FPR4 (FK506-binding protein 4), Chaetomium thermophilum

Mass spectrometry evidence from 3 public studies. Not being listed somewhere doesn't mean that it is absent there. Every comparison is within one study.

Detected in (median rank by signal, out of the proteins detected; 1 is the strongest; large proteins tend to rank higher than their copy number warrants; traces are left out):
* cultured cells	rank 300 of 5000 (1 study)
* mycelium	rank 1100 of 3700 (1 study)

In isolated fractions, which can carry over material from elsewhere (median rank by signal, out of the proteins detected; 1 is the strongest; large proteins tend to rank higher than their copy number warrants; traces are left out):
* cultured cells, high-molecular-weight SEC fractions	rank 66 of 3000 (1 study)